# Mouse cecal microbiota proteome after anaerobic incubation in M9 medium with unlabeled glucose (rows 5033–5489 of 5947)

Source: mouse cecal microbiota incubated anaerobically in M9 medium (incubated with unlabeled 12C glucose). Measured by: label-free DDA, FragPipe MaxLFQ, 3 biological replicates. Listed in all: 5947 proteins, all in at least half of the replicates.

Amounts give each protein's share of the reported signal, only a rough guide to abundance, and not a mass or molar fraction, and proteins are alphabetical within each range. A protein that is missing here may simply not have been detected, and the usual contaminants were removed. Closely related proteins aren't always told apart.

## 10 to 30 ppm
id,protein_name
Atp1a1,Sodium/potassium-transporting ATPase subunit alpha-1
Dstn,Destrin
MGYG000321720_02894,hypothetical protein
MGYG000321727_01822,50S ribosomal protein L4
MGYG000321730_00563,Isocitrate dehydrogenase
MGYG000321732_03279,hypothetical protein
MGYG000321732_04029,UDP-glucose 4-epimerase
MGYG000321745_02119,Acetylglutamate kinase
MGYG000321766_04096,Translation initiation factor IF-2
MGYG000321781_01918,ATP-dependent 6-phosphofructokinase
MGYG000321782_01049,L(+)-tartrate dehydratase subunit alpha
MGYG000321796_01472,hypothetical protein
MGYG000321824_02568,Tyrosine--tRNA ligase
MGYG000321835_03155,50S ribosomal protein L31
MGYG000321836_01533,hypothetical protein
MGYG000321852_01275,RNA polymerase sigma factor SigA
MGYG000321863_01967,Cell shape-determining protein Mbl
MGYG000321939_01264,NADH oxidase
MGYG000321948_03341,hypothetical protein
MGYG000321992_00239,hypothetical protein
MGYG000321992_00687,Cytidylate kinase
MGYG000321992_02587,50S ribosomal protein L18
MGYG000321998_02371,S-adenosylmethionine synthase
MGYG000322053_01100,Tricorn protease
MGYG000322057_00647,Acetolactate synthase isozyme 3 small subunit
MGYG000322059_02180,hypothetical protein
MGYG000322062_01413,Formate acetyltransferase
MGYG000322075_00362,Caffeate CoA-transferase
MGYG000322078_04688,Glutamate synthase
MGYG000322089_01361,ATP-dependent Clp protease ATP-binding subunit ClpX
MGYG000322095_00880,HPr kinase/phosphorylase
MGYG000322097_03118,NADP-specific glutamate dehydrogenase
MGYG000322140_00732,Phosphomannomutase/phosphoglucomutase
MGYG000322152_00100,ATP synthase subunit beta
MGYG000322153_02212,NAD-dependent methanol dehydrogenase
MGYG000322172_01103,Uronate isomerase
MGYG000322172_01943,hypothetical protein
MGYG000322177_01639,Chemotaxis protein CheV
MGYG000322193_00940,Glucose-1-phosphate adenylyltransferase
MGYG000322193_02339,Butyrate kinase 2
MGYG000322201_03336,DNA-directed RNA polymerase subunit alpha
MGYG000322221_00741,Chaperone protein DnaK
MGYG000322235_01074,hypothetical protein
MGYG000322238_02469,Alanine--tRNA ligase
MGYG000322289_00671,Galactose/methyl galactoside import ATP-binding protein MglA
MGYG000322347_01003,Cytosol non-specific dipeptidase
MGYG000322357_01191,Na(+)-translocating NADH-quinone reductase subunit F
MGYG000322367_01308,Adenylosuccinate lyase
MGYG000322411_02246,Transcription termination factor Rho
MGYG000322430_00992,"Fumarate hydratase class I, anaerobic"
MGYG000322435_00632,hypothetical protein
MGYG000322445_02252,V-type sodium ATPase subunit K
MGYG000322463_02259,Formate acetyltransferase
MGYG000322511_03240,50S ribosomal protein L7/L12
MGYG000322535_02949,hypothetical protein
MGYG000322571_02108,hypothetical protein
MGYG000322620_01668,Leucine--tRNA ligase
MGYG000322627_00989,Polyribonucleotide nucleotidyltransferase
MGYG000322642_01559,NADP-specific glutamate dehydrogenase
MGYG000322669_00101,hypothetical protein
MGYG000322735_00242,hypothetical protein
MGYG000322775_01054,Elongation factor Tu-B
MGYG000322842_01611,"Pyruvate, phosphate dikinase"
MGYG000322880_00679,Caffeyl-CoA reductase-Etf complex subunit CarD
MGYG000322899_02855,Acetate kinase
MGYG000322902_00756,hypothetical protein
MGYG000322928_00892,30S ribosomal protein S10
MGYG000322951_02228,Reverse rubrerythrin-1
MGYG000322969_00361,Chaperone protein DnaK
MGYG000322995_03238,Triosephosphate isomerase
MGYG000323011_02749,50S ribosomal protein L6
MGYG000323044_01844,Adenylate kinase
MGYG000323063_01807,hypothetical protein
MGYG000323080_01493,NADP-specific glutamate dehydrogenase
MGYG000323081_00376,Chaperone protein DnaK
MGYG000323086_00324,hypothetical protein
MGYG000323087_01159,30S ribosomal protein S10
MGYG000323124_01702,UDP-glucose 4-epimerase
MGYG000323144_02566,Aspartyl/glutamyl-tRNA(Asn/Gln) amidotransferase subunit B
MGYG000323150_00808,Ornithine carbamoyltransferase
MGYG000323173_01976,"Acyl-CoA dehydrogenase, short-chain specific"
MGYG000323253_01873,Phosphoenolpyruvate carboxykinase (ATP)
MGYG000323278_00474,Enolase
MGYG000323307_02186,Chaperone protein DnaK
MGYG000323316_01530,30S ribosomal protein S16
MGYG000323323_01952,Polyribonucleotide nucleotidyltransferase
MGYG000323332_00627,30S ribosomal protein S13
MGYG000323336_02125,Ketol-acid reductoisomerase (NADP(+))
MGYG000323431_00882,3 beta-hydroxysteroid dehydrogenase/Delta 5-->4-isomerase
MGYG000323440_00426,Ornithine lipid N-methyltransferase
MGYG000323440_00618,TelA-like protein
MGYG000323440_02423,hypothetical protein
MGYG000323440_02452,Methyl-accepting chemotaxis protein 4
MGYG000323440_02608,hypothetical protein
MGYG000323466_01153,hypothetical protein
MGYG000323500_00107,hypothetical protein
MGYG000323762_01116,DNA topoisomerase 1
MGYG000323770_03451,DNA gyrase subunit B
MGYG000323773_03056,"Pyruvate, phosphate dikinase"
MGYG000323791_01122,Trigger factor
MGYG000323805_02551,Aspartate-semialdehyde dehydrogenase 2
MGYG000323872_01676,Triosephosphate isomerase
MGYG000323873_01633,30S ribosomal protein S7
MGYG000323937_00455,Membrane lipoprotein TmpC
MGYG000323941_01633,hypothetical protein
MGYG000323997_00632,hypothetical protein
MGYG000324007_00320,Acetate kinase
MGYG000324061_00636,50S ribosomal protein L17
MGYG000324079_00324,4-hydroxy-3-methylbut-2-enyl diphosphate reductase
MGYG000324175_00303,hypothetical protein
MGYG000324204_02940,PTS system glucose-specific EIICBA component
MGYG000324226_03321,Coenzyme A disulfide reductase
MGYG000324259_01075,Protein-glutamate methylesterase/protein-glutamine glutaminase 1
MGYG000324259_01917,hypothetical protein
MGYG000324300_02581,Pyrophosphate--fructose 6-phosphate 1-phosphotransferase
MGYG000324339_01205,hypothetical protein
MGYG000324392_01179,ABC transporter periplasmic-binding protein YtfQ
MGYG000324474_00588,Phosphoserine phosphatase SerB2
MGYG000324613_00175,putative N-acetyl-LL-diaminopimelate aminotransferase
MGYG000324619_00979,Propionyl-CoA carboxylase beta chain
MGYG000324624_02149,V-type sodium ATPase catalytic subunit A
MGYG000324673_00425,HPr kinase/phosphorylase
MGYG000324807_00404,Inner membrane protein YqiK
MGYG000324807_02764,50S ribosomal protein L10
MGYG000324807_03947,Phosphate propanoyltransferase
MGYG000324810_00927,Ketol-acid reductoisomerase (NAD(+))
MGYG000324859_02001,Chaperone protein DnaK
MGYG000324875_02180,GTP pyrophosphokinase
MGYG000324876_01554,Membrane protein insertase YidC
MGYG000324878_00554,hypothetical protein
MGYG000324878_02305,Chemotaxis protein CheV
MGYG000324885_01644,"Protein LacX, plasmid"
MGYG000324890_00252,Malonyl CoA-acyl carrier protein transacylase
MGYG000324890_01855,hypothetical protein
MGYG000324920_00477,Flagellar motor switch protein FliM
MGYG000324920_02230,Glycogen operon protein GlgX
MGYG000325072_02095,Elongation factor G
MGYG000325108_00190,Cysteine--tRNA ligase
MGYG000325108_01818,Alanine--tRNA ligase
MGYG000325108_02052,Adenylosuccinate synthetase
MGYG000325174_00245,putative protein
MGYG000325180_00898,hypothetical protein
MGYG000325182_00109,LL-diaminopimelate aminotransferase
MGYG000325182_02910,Beta sliding clamp
MGYG000325215_01069,Chromosome partition protein Smc
MGYG000325236_01345,Elongation factor Tu
MGYG000325281_01726,Histidinol dehydrogenase
MGYG000325291_01658,ATP-dependent zinc metalloprotease FtsH
MGYG000325310_00894,hypothetical protein
MGYG000325310_01635,Methionyl-tRNA formyltransferase
MGYG000325316_01675,Formyl-CoA:oxalate CoA-transferase
MGYG000325323_00397,hypothetical protein
MGYG000325351_02731,"Elongation factor Ts, mitochondrial"
MGYG000325352_00902,8-amino-7-oxononanoate synthase
MGYG000325380_01105,Chemotaxis protein PomA
MGYG000325485_01714,2-oxoglutarate carboxylase large subunit
MGYG000325563_00240,Fructose-bisphosphate aldolase
MGYG000325576_02847,hypothetical protein
MGYG000325648_00692,Galactose/methyl galactoside import ATP-binding protein MglA
MGYG000325648_01023,Trigger factor
MGYG000325663_01170,Argininosuccinate synthase
MGYG000325706_00481,hypothetical protein
MGYG000325706_00650,"UDP-N-acetylmuramoyl-L-alanyl-D-glutamate--2,6-diaminopimelate ligase"
MGYG000325706_01486,hypothetical protein
MGYG000325706_01857,hypothetical protein
MGYG000325716_00182,Phosphoenolpyruvate carboxykinase (ATP)
MGYG000325761_02573,Phosphoribosylaminoimidazole-succinocarboxamide synthase
MGYG000325878_01920,"Pyruvate, phosphate dikinase"
MGYG000325993_01656,30S ribosomal protein S3
MGYG000326055_00534,Cobalt-precorrin-2 C(20)-methyltransferase
MGYG000326055_01223,hypothetical protein
MGYG000326116_00420,Starch-binding protein SusD
MGYG000326144_00138,Triosephosphate isomerase
MGYG000326168_00359,5-dehydro-2-deoxygluconokinase
MGYG000326245_02372,Xylulose kinase
MGYG000326292_00477,D-galactose-binding periplasmic protein
MGYG000326307_00575,50S ribosomal protein L19
MGYG000326310_01792,30S ribosomal protein S16
MGYG000326316_00188,Pyruvate:ferredoxin oxidoreductase
MGYG000326343_01384,hypothetical protein
MGYG000326584_00177,Aldehyde-alcohol dehydrogenase
MGYG000326622_00255,Triosephosphate isomerase
MGYG000326816_01381,DNA-directed RNA polymerase subunit beta
MGYG000326834_01686,hypothetical protein
MGYG000326834_01938,Carbamoyl-phosphate synthase large chain
MGYG000326859_02713,hypothetical protein
MGYG000326944_01109,Enolase 2
MGYG000327104_01792,Caffeyl-CoA reductase-Etf complex subunit CarD
MGYG000327114_00251,Propionyl-CoA carboxylase beta chain
MGYG000327204_00202,hypothetical protein
MGYG000327204_00589,D-inositol-3-phosphate glycosyltransferase
MGYG000327204_00604,Neutral endopeptidase
MGYG000327204_00725,Peptidase T
MGYG000327213_00743,Ketol-acid reductoisomerase (NAD(+))
MGYG000327237_02811,Glucose-6-phosphate isomerase
MGYG000327258_02930,Ribosome hibernation promotion factor
MGYG000327273_03215,Anaerobic sulfite reductase subunit B
MGYG000327328_01023,Trigger factor
MGYG000327369_01351,50S ribosomal protein L11
MGYG000327386_02253,Peptide deformylase
MGYG000327412_03190,putative ABC transporter ATP-binding protein YbiT
MGYG000327453_04170,hypothetical protein
MGYG000327688_00477,Evolved beta-galactosidase subunit alpha
MGYG000327750_01615,Cell shape-determining protein MreB
MGYG000327779_00600,hypothetical protein
MGYG000327869_02222,Elongation factor G
MGYG000327879_01429,L-2-hydroxyglutarate dehydrogenase
MGYG000327961_00953,Phosphoglycerate kinase
MGYG000328033_00706,Ribosome-recycling factor
MGYG000328108_00673,Chaperone protein ClpB
MGYG000328175_02228,hypothetical protein
MGYG000328231_00275,hypothetical protein
MGYG000328331_02121,Triosephosphate isomerase
MGYG000328363_01587,Formate acetyltransferase 1
MGYG000328373_00536,Chemotaxis protein PomA
MGYG000328377_01667,Phenylacetate-coenzyme A ligase
MGYG000328454_00236,hypothetical protein
MGYG000328502_01509,hypothetical protein
MGYG000328745_00611,hypothetical protein
MGYG000328808_02710,Transaldolase
MGYG000328866_00921,Pyruvate:ferredoxin oxidoreductase
MGYG000328909_01256,Glyceraldehyde-3-phosphate dehydrogenase
MGYG000328916_00320,NADP-reducing hydrogenase subunit HndC
MGYG000329041_01953,50S ribosomal protein L16
MGYG000329044_00718,2-isopropylmalate synthase
MGYG000329240_00842,Na(+)-translocating ferredoxin:NAD(+) oxidoreductase complex subunit G
MGYG000329597_01808,Ribonuclease Y
MGYG000329615_00369,N5-carboxyaminoimidazole ribonucleotide mutase
MGYG000329750_01464,Triosephosphate isomerase
MGYG000329937_00951,"Pyruvate, phosphate dikinase"
MGYG000329949_01748,Nitric oxide reductase
MGYG000330180_02606,Dihydrolipoyl dehydrogenase
MGYG000330183_00673,Glutaconate CoA-transferase subunit A
MGYG000330324_01435,RNA polymerase-associated protein RapA
MGYG000330546_00755,hypothetical protein
MGYG000330546_00965,Aspartate--tRNA(Asp/Asn) ligase
MGYG000330553_00936,Cysteine--tRNA ligase
MGYG000330613_02275,"5,10-methylenetetrahydrofolate reductase"
MGYG000330629_00422,Na(+)-translocating ferredoxin:NAD(+) oxidoreductase complex subunit B
MGYG000330728_01329,hypothetical protein
MGYG000330762_00548,S-adenosylmethionine synthase
MGYG000330778_02238,Succinyl-diaminopimelate desuccinylase
MGYG000330807_01634,Acetolactate synthase isozyme 3 small subunit
MGYG000330867_01935,D-arabitol-phosphate dehydrogenase
MGYG000330884_02867,50S ribosomal protein L21
MGYG000330934_01419,hypothetical protein
MGYG000330950_01001,30S ribosomal protein S2
MGYG000331110_00330,Chromosome partition protein Smc
MGYG000331124_02111,hypothetical protein
MGYG000331152_02150,Phosphoglycerate kinase
MGYG000331160_00297,30S ribosomal protein S4
MGYG000331201_00900,Chaperone protein DnaK
MGYG000331201_01573,Beta-galactosidase BgaP
MGYG000331201_02337,hypothetical protein
MGYG000331201_02896,Glutamate--tRNA ligase
MGYG000331267_01026,Carbon monoxide dehydrogenase 1
MGYG000331318_00759,"Elongation factor Ts, mitochondrial"
MGYG000331416_03423,KHG/KDPG aldolase
MGYG000331429_00568,Pyruvate:ferredoxin oxidoreductase
MGYG000331608_02016,30S ribosomal protein S8
MGYG000331866_01024,Vitamin B12 transporter BtuB
MGYG000332033_02461,Energy-dependent translational throttle protein EttA
MGYG000332105_00832,Tol-Pal system protein TolR
MGYG000332227_01471,hypothetical protein
MGYG000332287_01114,hypothetical protein
MGYG000332343_00875,hypothetical protein
MGYG000332383_03068,3-oxoacyl-[acyl-carrier-protein] reductase FabG
MGYG000333047_02138,hypothetical protein
MGYG000333147_01609,Triosephosphate isomerase
MGYG000333649_00313,ATP phosphoribosyltransferase
MGYG000333651_02034,Neutral endopeptidase
MGYG000333839_00679,Threonine--tRNA ligase
MGYG000334041_00595,Surfactin synthase subunit 1
MGYG000334182_00278,50S ribosomal protein L3
MGYG000334423_03354,Chemotaxis protein CheV
MGYG000335085_00241,L-lactate dehydrogenase
MGYG000335183_00953,Peptidoglycan-associated lipoprotein
MGYG000335444_00477,Bifunctional purine biosynthesis protein PurH
MGYG000335724_00143,Rubrerythrin
MGYG000335994_01069,hypothetical protein
MGYG000336331_01182,6-phospho-beta-galactosidase
MGYG000336678_00327,Outer membrane protein OprM
MGYG000337054_00045,Deoxyribose-phosphate aldolase
MGYG000337163_01874,hypothetical protein
MGYG000337746_01860,Ribosome-recycling factor
MGYG000337845_00474,Foldase protein PrsA
MGYG000337938_02494,Lactate utilization protein A
MGYG000338564_00161,Isoleucine--tRNA ligase
MGYG000339017_01402,NAD(P)-specific glutamate dehydrogenase
MGYG000339113_01485,"Acyl-CoA dehydrogenase, short-chain specific"
MGYG000339352_01940,Glutamine--tRNA ligase
MGYG000339746_01538,hypothetical protein
MGYG000339891_02228,SusD-like protein P2
MGYG000340298_00272,ATP-dependent 6-phosphofructokinase
MGYG000340642_00848,Reverse rubrerythrin-2
MGYG000340800_01174,putative branched-chain-amino-acid aminotransferase
MGYG000340837_01138,hypothetical protein
MGYG000341502_00652,Pyruvate kinase
MGYG000342031_02662,Phosphate propanoyltransferase
MGYG000342278_00831,N-acetyl-gamma-glutamyl-phosphate reductase
MGYG000342278_01156,Trans-aconitate 2-methyltransferase
MGYG000342518_00776,Formate acetyltransferase
MGYG000342768_01468,V-type sodium ATPase catalytic subunit A
MGYG000342846_00236,hypothetical protein
MGYG000342886_00563,hypothetical protein
MGYG000344074_00408,Long-chain-fatty-acid--CoA ligase
MGYG000344166_01280,Peptidoglycan-associated lipoprotein
MGYG000344189_00535,ATP synthase subunit alpha
MGYG000344303_02113,hypothetical protein
MGYG000344505_00590,DNA-directed RNA polymerase subunit beta
MGYG000344690_02220,putative arabinose-binding protein
MGYG000344949_01318,Aspartate--tRNA ligase
MGYG000345011_01908,Phosphoenolpyruvate-protein phosphotransferase
MGYG000345050_01418,Signal recognition particle protein
MGYG000345300_00994,DNA-binding protein HU
MGYG000345816_01465,hypothetical protein
MGYG000345952_01989,hypothetical protein
MGYG000346396_02887,7-carboxy-7-deazaguanine synthase
MGYG000346652_03418,Uracil-DNA glycosylase
MGYG000347045_01214,"Pyruvate, phosphate dikinase"
MGYG000347165_01277,Signal recognition particle receptor FtsY
MGYG000347286_02109,Reverse rubrerythrin-1
MGYG000348642_02041,30S ribosomal protein S6
MGYG000348751_01928,LL-diaminopimelate aminotransferase
MGYG000348852_01444,Isoleucine--tRNA ligase
MGYG000349228_01309,Glycogen biosynthesis protein GlgD
MGYG000349291_02048,Malate dehydrogenase
MGYG000350259_03068,Peptide chain release factor 3
MGYG000350340_01476,Transcription termination factor Rho
MGYG000350737_01518,General stress protein CTC
MGYG000351013_00072,Riboflavin biosynthesis protein RibBA
MGYG000351254_00921,Methylthioribulose-1-phosphate dehydratase
MGYG000351654_01118,TonB-dependent receptor P3
MGYG000352107_01805,hypothetical protein
MGYG000352374_00402,UDP-N-acetylmuramate--L-alanine ligase
MGYG000352554_00379,hypothetical protein
MGYG000353144_02073,Alanine--tRNA ligase
MGYG000354815_01533,Glutamine synthetase
MGYG000354815_01784,Biotin synthase
MGYG000355661_01445,Phosphoglycerate kinase
MGYG000356014_00021,putative ATP-dependent transporter SufC
MGYG000356605_00297,Arginine deiminase
MGYG000357959_02487,Chemotaxis protein CheA
MGYG000358120_01293,"2,3-dimethylmalate dehydratase small subunit"
MGYG000358227_01904,Altronate oxidoreductase
MGYG000358425_02217,Elongation factor G
MGYG000358934_00895,UDP-N-acetylglucosamine 1-carboxyvinyltransferase
MGYG000359181_00774,Putative ABC transporter substrate-binding protein YesO
MGYG000359256_00468,Pyridoxal phosphate homeostasis protein
MGYG000359281_01787,hypothetical protein
MGYG000359871_01386,Rubrerythrin-1
MGYG000359954_00236,hypothetical protein
MGYG000360137_01604,Glucose-6-phosphate isomerase
MGYG000360984_01304,Methylmalonyl-CoA mutase large subunit
MGYG000362393_02141,Guanylate kinase
MGYG000362393_02342,hypothetical protein
MGYG000362887_01977,Dipeptide and tripeptide permease A
MGYG000363278_02672,hypothetical protein
MGYG000363626_02144,Hypoxanthine phosphoribosyltransferase
MGYG000364010_00681,50S ribosomal protein L11
MGYG000364399_00305,50S ribosomal protein L6
MGYG000365126_00054,2-dehydro-3-deoxyphosphooctonate aldolase
MGYG000365628_00627,Integration host factor subunit alpha
MGYG000366736_01251,Malate dehydrogenase
MGYG000367011_00525,Beta-galactosidase BoGH2A
MGYG000367892_03337,hypothetical protein
MGYG000367968_00773,50S ribosomal protein L35
MGYG000368552_02659,Rubrerythrin
MGYG000368753_01636,TonB-dependent receptor P3
MGYG000370144_02122,Chaperone protein DnaK
MGYG000370215_00767,50S ribosomal protein L16
MGYG000370303_00864,DNA repair protein RecN
MGYG000370415_00678,Glyceraldehyde-3-phosphate dehydrogenase
MGYG000371400_01866,TonB-dependent receptor P3
MGYG000371549_00884,TonB-dependent receptor P26
MGYG000371766_01480,Serine--tRNA ligase
MGYG000371787_01600,30S ribosomal protein S2
MGYG000372348_01703,DNA-binding protein HU
MGYG000372455_01071,50S ribosomal protein L20
MGYG000372577_00905,Chaperone protein DnaK
MGYG000372663_02157,Bifunctional aspartokinase/homoserine dehydrogenase 1
MGYG000374100_00368,ATP synthase subunit beta
MGYG000374138_01916,Methionine-binding lipoprotein MetQ
MGYG000374469_01636,Inner membrane ABC transporter permease protein YcjP
MGYG000374882_00127,hypothetical protein
MGYG000374907_02759,hypothetical protein
MGYG000376713_02158,Glycerol kinase
MGYG000377373_01651,hypothetical protein
MGYG000378335_01553,Elongation factor Tu
MGYG000379541_00991,Enolase
MGYG000379693_02045,hypothetical protein
MGYG000379695_00732,Elongation factor Tu
MGYG000379898_00221,hypothetical protein
MGYG000380443_00987,Ktr system potassium uptake protein A
MGYG000381207_02324,"Bifunctional homocysteine S-methyltransferase/5,10-methylenetetrahydrofolate reductase"
MGYG000381766_00504,Vitamin B12 import ATP-binding protein BtuD
MGYG000381989_01479,hypothetical protein
MGYG000382360_02110,hypothetical protein
MGYG000382548_00886,30S ribosomal protein S7
MGYG000382689_01262,Metalloprotease LoiP
MGYG000383404_01103,hypothetical protein
MGYG000383809_01248,50S ribosomal protein L7/L12
MGYG000384035_03133,hypothetical protein
MGYG000384497_00712,Vitamin B12-dependent ribonucleoside-diphosphate reductase
MGYG000384603_01196,hypothetical protein
MGYG000384603_02585,putative zinc protease
MGYG000385878_00597,60 kDa chaperonin
MGYG000386068_00850,ATP synthase subunit beta
MGYG000386212_01065,Hydroxypyruvate reductase
MGYG000386786_01214,Vitamin B12 import ATP-binding protein BtuD
MGYG000387077_01944,"GTP 3',8-cyclase"
MGYG000387243_00906,Carbon monoxide dehydrogenase/acetyl-CoA synthase subunit alpha
MGYG000387283_00780,Apulose-4-phosphate transketolase subunit B
MGYG000387558_01532,hypothetical protein
MGYG000388497_00851,Chaperone protein DnaK
MGYG000389329_02049,Galactitol 1-phosphate 5-dehydrogenase
MGYG000389352_00869,hypothetical protein
MGYG000391691_00488,hypothetical protein
MGYG000392788_02979,hypothetical protein
MGYG000393126_00050,hypothetical protein
MGYG000393813_00955,Triosephosphate isomerase
MGYG000396639_00668,Tryptophan synthase beta chain
MGYG000398499_01070,SusD-like protein P25
MGYG000401031_00847,hypothetical protein
MGYG000401249_01377,Uronate isomerase
MGYG000404270_00976,3-oxoacyl-[acyl-carrier-protein] reductase FabG
MGYG000405059_01853,NADP-specific glutamate dehydrogenase
MGYG000406771_02556,hypothetical protein
MGYG000407349_00845,hypothetical protein
MGYG000407705_00763,hypothetical protein
MGYG000410066_00832,Trigger factor
MGYG000410066_02025,5-deoxy-glucuronate isomerase
MGYG000410098_00475,60 kDa chaperonin
MGYG000410101_00569,hypothetical protein
MGYG000410307_02391,Response regulator MprA
MGYG000410683_01087,50S ribosomal protein L28
MGYG000411104_01062,NAD-dependent malic enzyme
MGYG000411193_01535,Elongation factor Tu
MGYG000411505_02921,Outer membrane porin C
MGYG000417897_01102,Acetylglutamate kinase
MGYG000419357_00566,Histidinol dehydrogenase
MGYG000419761_00518,NADP-reducing hydrogenase subunit HndD
MGYG000419957_01237,"2,3-bisphosphoglycerate-independent phosphoglycerate mutase"
MGYG000420189_01634,Glyceraldehyde-3-phosphate dehydrogenase A
MGYG000422896_02231,hypothetical protein
MGYG000423256_01000,50S ribosomal protein L4
MGYG000423738_00957,3-hydroxybutyryl-CoA dehydrogenase
MGYG000424727_01034,hypothetical protein
MGYG000425188_01788,Polyribonucleotide nucleotidyltransferase
MGYG000427203_01028,Ribosome maturation factor RimM
MGYG000427546_04613,"Pyruvate, phosphate dikinase"
MGYG000431515_00498,Elongation factor G
MGYG000432281_02565,LL-diaminopimelate aminotransferase
MGYG000432351_00296,Pyruvate:ferredoxin oxidoreductase
MGYG000434364_02076,4-hydroxy-tetrahydrodipicolinate synthase
Sqor,"Sulfide:quinone oxidoreductase, mitochondrial"
Tubb4b,Tubulin beta-4B chain